**rps8, Small ribosomal subunit protein uS8c in Glycine max [Q2PMQ0]**

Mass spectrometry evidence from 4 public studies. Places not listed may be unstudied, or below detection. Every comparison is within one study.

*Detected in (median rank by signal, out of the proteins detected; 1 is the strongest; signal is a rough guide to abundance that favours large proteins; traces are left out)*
* leaf: #590 of 4500 (2 studies, 530 to 650)
* seed: #1800 of 3500 (1 study)
* alternative protein food: #2600 of 4300 (1 study)

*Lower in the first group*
* first trifoliate leaves of soybean (Williams 82) seedlings grown hydroponically | low phosphate vs high phosphate | 3.5x (n=3)